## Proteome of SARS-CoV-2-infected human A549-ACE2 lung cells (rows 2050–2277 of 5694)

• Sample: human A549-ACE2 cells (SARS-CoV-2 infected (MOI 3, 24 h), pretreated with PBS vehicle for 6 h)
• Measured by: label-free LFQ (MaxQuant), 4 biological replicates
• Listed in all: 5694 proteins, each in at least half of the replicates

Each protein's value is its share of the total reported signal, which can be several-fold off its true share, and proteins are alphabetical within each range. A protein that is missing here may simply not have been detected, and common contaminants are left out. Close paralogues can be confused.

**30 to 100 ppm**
gene	accession	protein
ABCC2	Q92887	ATP-binding cassette sub-family C member 2
ABCD3	P28288	ATP-binding cassette sub-family D member 3
ABHD12	Q8N2K0	Lysophosphatidylserine lipase ABHD12
ABLIM1	O14639	Actin-binding LIM protein 1
ABR	Q12979	Active breakpoint cluster region-related protein
ACBD5	Q5T8D3	Acyl-CoA-binding domain-containing protein 5
ACOT13	Q9NPJ3	Acyl-coenzyme A thioesterase 13
ADA	P00813	Adenosine deaminase
ADK	P55263	Adenosine kinase
AKT1S1	Q96B36	Proline-rich AKT1 substrate 1
ALDH16A1	Q8IZ83	Aldehyde dehydrogenase family 16 member A1
ANKFY1	Q9P2R3	Rabankyrin-5
AP2S1	P53680	AP-2 complex subunit sigma
AP3M1	Q9Y2T2	AP-3 complex subunit mu-1
APEH	P13798	Acylamino-acid-releasing enzyme
ARFIP1	P53367	Arfaptin-1
ARHGEF18	Q6ZSZ5	Rho guanine nucleotide exchange factor 18
ARL6IP4	Q66PJ3	ADP-ribosylation factor-like protein 6-interacting protein 4
ARMC1	Q9NVT9	Armadillo repeat-containing protein 1
ATG3	Q9NT62	Ubiquitin-like-conjugating enzyme ATG3
ATL2	Q8NHH9	Atlastin-2
ATP11B	Q9Y2G3	Phospholipid-transporting ATPase IF
ATP6V1F	Q16864	V-type proton ATPase subunit F
ATP6V1G1	O75348	V-type proton ATPase subunit G 1
B3GAT3	O94766	Galactosylgalactosylxylosylprotein 3-beta-glucuronosyltransferase 3
BACC1	Q8IXM2	BPTF-associated chromatin complex component 1
BCAS2	O75934	Pre-mRNA-splicing factor SPF27
BPNT1	O95861	3'(2'),5'-bisphosphate nucleotidase 1
CARM1	Q86X55	Histone-arginine methyltransferase CARM1
CCDC97	Q96F63	Coiled-coil domain-containing protein 97
CCNK	O75909	Cyclin-K
CDC27	P30260	Cell division cycle protein 27 homolog
CDH1	P12830	Cadherin-1
CEBPB	P17676	CCAAT/enhancer-binding protein beta
CEMIP2	Q9UHN6	Cell surface hyaluronidase CEMIP2
CHAF1B	Q13112	Chromatin assembly factor 1 subunit B
CHD2	O14647	Chromodomain-helicase-DNA-binding protein 2
CLMN	Q96JQ2	Calmin
COMMD9	Q9P000	COMM domain-containing protein 9
COPZ1	P61923	Coatomer subunit zeta-1
CPD	O75976	Carboxypeptidase D
CSNK1A1/CSNK1A1L	P48729	Casein kinase I isoform alpha
CSNK2A2	P19784	Casein kinase II subunit alpha'
CSTF1	Q05048	Cleavage stimulation factor subunit 1
CSTF2	P33240	Cleavage stimulation factor subunit 2
CTSC	P53634	Dipeptidyl peptidase 1
CUL1	Q13616	Cullin-1
DCTN3	O75935	Dynactin subunit 3
DDAH2	O95865	Putative hydrolase DDAH2
DDX47	Q9H0S4	Probable ATP-dependent RNA helicase DDX47
DDX56	Q9NY93	Probable ATP-dependent RNA helicase DDX56
DENR	O43583	Density-regulated protein
DERA	Q9Y315	Deoxyribose-phosphate aldolase
DHCR24	Q15392	Delta(24)-sterol reductase
DHX38	Q92620	Pre-mRNA-splicing factor ATP-dependent RNA helicase PRP16
DLAT	P10515	Dihydrolipoyllysine-residue acetyltransferase component of pyruvate dehydrogenase complex, mitochondrial
DNPEP	Q9ULA0	Aspartyl aminopeptidase
ECI2	O75521	Enoyl-CoA delta isomerase 2
EFL1	Q7Z2Z2	Elongation factor-like GTPase 1
EI24	O14681	Etoposide-induced protein 2.4 homolog
EIF2B2	P49770	Translation initiation factor eIF2B subunit beta
EMC7	Q9NPA0	Endoplasmic reticulum membrane protein complex subunit 7
EPB41L2	O43491	Band 4.1-like protein 2
EPN1	Q9Y6I3	Epsin-1
EXOSC10	Q01780	Exosome complex component 10
EXOSC6	Q5RKV6	Exosome complex component MTR3
EXOSC7	Q15024	Exosome complex component RRP42
FMR1	Q06787	Fragile X messenger ribonucleoprotein 1
GAA	P10253	Lysosomal alpha-glucosidase
GALK1	P51570	Galactokinase
GATAD2B	Q8WXI9	Transcriptional repressor p66-beta
GBA1	P04062	Lysosomal acid glucosylceramidase
GBF1	Q92538	Golgi-specific brefeldin A-resistance guanine nucleotide exchange factor 1
GGCT	O75223	Gamma-glutamylcyclotransferase
GGT1/GGT3P	P19440	Glutathione hydrolase 1 proenzyme
GNA13	Q14344	Guanine nucleotide-binding protein subunit alpha-13
GNAI1	P63096	Guanine nucleotide-binding protein G(i) subunit alpha-1
GORAB	Q5T7V8	RAB6-interacting golgin
GPAA1	O43292	GPI-anchor transamidase component GPAA1
GPS1	Q13098	COP9 signalosome complex subunit 1
GYG1	P46976	Glycogenin-1
HBS1L	Q9Y450	HBS1-like protein
HECTD1	Q9ULT8	E3 ubiquitin-protein ligase HECTD1
HERC4	Q5GLZ8	Probable E3 ubiquitin-protein ligase HERC4
HEXB	P07686	Beta-hexosaminidase subunit beta
HIBCH	Q6NVY1	3-hydroxyisobutyryl-CoA hydrolase, mitochondrial
HMGN4	O00479	High mobility group nucleosome-binding domain-containing protein 4
HNRNPLL	Q8WVV9	Heterogeneous nuclear ribonucleoprotein L-like
HRAS	P01112	GTPase HRas
HSPB8	Q9UJY1	Heat shock protein beta-8
IAH1	Q2TAA2	Isoamyl acetate-hydrolyzing esterase 1 homolog
IDH3G	P51553	Isocitrate dehydrogenase [NAD] subunit gamma, mitochondrial
IGF2BP2	Q9Y6M1	Insulin-like growth factor 2 mRNA-binding protein 2
IGF2BP3	O00425	Insulin-like growth factor 2 mRNA-binding protein 3
IREB2	P48200	Iron-responsive element-binding protein 2
JMJD6	Q6NYC1	Bifunctional arginine demethylase and lysyl-hydroxylase JMJD6
KDSR	Q06136	3-ketodihydrosphingosine reductase
KGD4	P82909	Alpha-ketoglutarate dehydrogenase component 4
KIFBP	Q96EK5	KIF-binding protein
LAS1L	Q9Y4W2	Ribosomal biogenesis protein LAS1L
LIG1	P18858	DNA ligase 1
LSM1	O15116	U6 snRNA-associated Sm-like protein LSm1
MAP2K4	P45985	Dual specificity mitogen-activated protein kinase kinase 4
MCCC2	Q9HCC0	Methylcrotonoyl-CoA carboxylase beta chain, mitochondrial
MCRIP1	C9JLW8	Mapk-regulated corepressor-interacting protein 1
MKI67	P46013	Proliferation marker protein Ki-67
MLPH	Q9BV36	Melanophilin
MMS19	Q96T76	MMS19 nucleotide excision repair protein homolog
MOSPD2	Q8NHP6	Motile sperm domain-containing protein 2
MRE11	P49959	Double-strand break repair protein MRE11
MRPS16	Q9Y3D3	Small ribosomal subunit protein bS16m
MRPS22	P82650	Small ribosomal subunit protein mS22
MRPS28	Q9Y2Q9	Small ribosomal subunit protein bS1m
MRPS31	Q92665	Small ribosomal subunit protein mS31
MRPS35	P82673	Small ribosomal subunit protein mS35
MRPS6	P82932	Small ribosomal subunit protein bS6m
MSH2	P43246	DNA mismatch repair protein Msh2
MSI2	Q96DH6	RNA-binding protein Musashi homolog 2
MYH14	Q7Z406	Myosin-14
NAGK	Q9UJ70	N-acetyl-D-glucosamine kinase
NCLN	Q969V3	BOS complex subunit NCLN
NDUFS8	O00217	NADH dehydrogenase [ubiquinone] iron-sulfur protein 8, mitochondrial
NEDD4	P46934	E3 ubiquitin-protein ligase NEDD4
NFKB2	Q00653	Nuclear factor NF-kappa-B p100 subunit
NIPBL	Q6KC79	Nipped-B-like protein
NLRP2	Q9NX02	NACHT, LRR and PYD domains-containing protein 2
NOB1	Q9ULX3	RNA-binding protein NOB1
NR0B1	P51843	Nuclear receptor subfamily 0 group B member 1
NTPCR	Q9BSD7	Cancer-related nucleoside-triphosphatase
NUBP1	P53384	Cytosolic Fe-S cluster assembly factor NUBP1
NUMB	P49757	Protein numb homolog
NUP205	Q92621	Nuclear pore complex protein Nup205
NUP210	Q8TEM1	Nuclear pore membrane glycoprotein 210
NUP85	Q9BW27	Nuclear pore complex protein Nup85
OAS3	Q9Y6K5	2'-5'-oligoadenylate synthase 3
ORMDL2	Q53FV1	ORM1-like protein 2
P4HA1	P13674	Prolyl 4-hydroxylase subunit alpha-1
PARVA	Q9NVD7	Alpha-parvin
PC	P11498	Pyruvate carboxylase, mitochondrial
PCCB	P05166	Propionyl-CoA carboxylase beta chain, mitochondrial
PDS5A	Q29RF7	Sister chromatid cohesion protein PDS5 homolog A
PEA15	Q15121	Astrocytic phosphoprotein PEA-15
PGP	A6NDG6	Glycerol-3-phosphate phosphatase
PHKA1	P46020	Phosphorylase b kinase regulatory subunit alpha, skeletal muscle isoform
PIH1D1	Q9NWS0	PIH1 domain-containing protein 1
PIMREG	Q9BSJ6	Protein PIMREG
PITPNA	Q00169	Phosphatidylinositol transfer protein alpha isoform
PLAA	Q9Y263	Phospholipase A-2-activating protein
PLPBP	O94903	Pyridoxal phosphate homeostasis protein
PLRG1	O43660	Pleiotropic regulator 1
PMVK	Q15126	Phosphomevalonate kinase
PNO1	Q9NRX1	RNA-binding protein PNO1
PNPT1	Q8TCS8	Polyribonucleotide nucleotidyltransferase 1, mitochondrial
POGZ	Q7Z3K3	Pogo transposable element with ZNF domain
POLR2E	P19388	DNA-directed RNA polymerases I, II, and III subunit RPABC1
POLR2J/POLR2J2/POLR2J3	P52435	DNA-directed RNA polymerase II subunit RPB11-a
PPP1R10	Q96QC0	Serine/threonine-protein phosphatase 1 regulatory subunit 10
PPP6R1	Q9UPN7	Serine/threonine-protein phosphatase 6 regulatory subunit 1
PRKRA	O75569	Interferon-inducible double-stranded RNA-dependent protein kinase activator A
PRMT3	O60678	Protein arginine N-methyltransferase 3
PRPF40A	O75400	Pre-mRNA-processing factor 40 homolog A
PRPSAP1	Q14558	Phosphoribosyl pyrophosphate synthase-associated protein 1
PTGES2	Q9H7Z7	Prostaglandin E synthase 2
PXN	P49023	Paxillin
QNG1	Q5T6V5	Queuosine 5'-phosphate N-glycosylase/hydrolase
RAB18	Q9NP72	Ras-related protein Rab-18
RAB3GAP1	Q15042	Rab3 GTPase-activating protein catalytic subunit
RANBP3	Q9H6Z4	Ran-binding protein 3
RBM17	Q96I25	Splicing factor 45
RBM42	Q9BTD8	RNA-binding protein 42
RBMS1	P29558	RNA-binding motif, single-stranded-interacting protein 1
RNF126	Q9BV68	E3 ubiquitin-protein ligase RNF126
RRAS	P10301	Ras-related protein R-Ras
RSU1	Q15404	Ras suppressor protein 1
SART1	O43290	U4/U6.U5 tri-snRNP-associated protein 1
SART3	Q15020	Spliceosome associated factor 3, U4/U6 recycling protein
SDAD1	Q9NVU7	Protein SDA1 homolog
SDF4	Q9BRK5	45 kDa calcium-binding protein
SEC11A	P67812	Signal peptidase complex catalytic subunit SEC11A
SETX	Q7Z333	Probable helicase senataxin
SH3GLB1	Q9Y371	Endophilin-B1
SHC1	P29353	SHC-transforming protein 1
SHMT1	P34896	Serine hydroxymethyltransferase, cytosolic
SLC25A10	Q9UBX3	Mitochondrial dicarboxylate carrier
SLC33A1	O00400	Acetyl-coenzyme A transporter 1
SLC39A14	Q15043	Metal cation symporter ZIP14
SMARCB1	Q12824	SWI/SNF-related matrix-associated actin-dependent regulator of chromatin subfamily B member 1
SMARCC1	Q92922	SWI/SNF complex subunit SMARCC1
SMG1	Q96Q15	Serine/threonine-protein kinase SMG1
SNX6	Q9UNH7	Sorting nexin-6
SPATS2L	Q9NUQ6	SPATS2-like protein
SPCS3	P61009	Signal peptidase complex subunit 3
SPECC1L	Q69YQ0	Cytospin-A
SQLE	Q14534	Squalene monooxygenase
SRPRB	Q9Y5M8	Signal recognition particle receptor subunit beta
SSU72	Q9NP77	RNA polymerase II subunit A C-terminal domain phosphatase SSU72
STIM1	Q13586	Stromal interaction molecule 1
STRN	O43815	Striatin
STT3A	P46977	Dolichyl-diphosphooligosaccharide--protein glycosyltransferase subunit STT3A
SYMPK	Q92797	Symplekin
SYNJ2BP	P57105	Synaptojanin-2-binding protein
TAPBP	O15533	Tapasin
TBC1D15	Q8TC07	TBC1 domain family member 15
TBL1XR1	Q9BZK7	F-box-like/WD repeat-containing protein TBL1XR1
TPP1	O14773	Tripeptidyl-peptidase 1
TRAF2	Q12933	TNF receptor-associated factor 2
TRMT6	Q9UJA5	tRNA (adenine(58)-N(1))-methyltransferase non-catalytic subunit TRM6
TSNAX	Q99598	Translin-associated protein X
TSPAN14	Q8NG11	Tetraspanin-14
TSR1	Q2NL82	Pre-rRNA-processing protein TSR1 homolog
TYMS	P04818	Thymidylate synthase
UBAP2	Q5T6F2	Ubiquitin-associated protein 2
UBE2C	O00762	Ubiquitin-conjugating enzyme E2 C
UBE2T	Q9NPD8	Ubiquitin-conjugating enzyme E2 T
UBE2V2	Q15819	Ubiquitin-conjugating enzyme E2 variant 2
UBL5	Q9BZL1	Ubiquitin-like protein 5
UBLCP1	Q8WVY7	Ubiquitin-like domain-containing CTD phosphatase 1
UTP14A	Q9BVJ6	U3 small nucleolar RNA-associated protein 14 homolog A
UTP18	Q9Y5J1	U3 small nucleolar RNA-associated protein 18 homolog
UTRN	P46939	Utrophin
VCAN	P13611	Versican core protein
VPS51	Q9UID3	Vacuolar protein sorting-associated protein 51 homolog
WDR75	Q8IWA0	WD repeat-containing protein 75
XIRP2	A4UGR9	Xin actin-binding repeat-containing protein 2
ZC3H14	Q6PJT7	Zinc finger CCCH domain-containing protein 14
ZC3H18	Q86VM9	Zinc finger CCCH domain-containing protein 18
ZFR	Q96KR1	Zinc finger RNA-binding protein
ZGPAT	Q8N5A5	Zinc finger CCCH-type with G patch domain-containing protein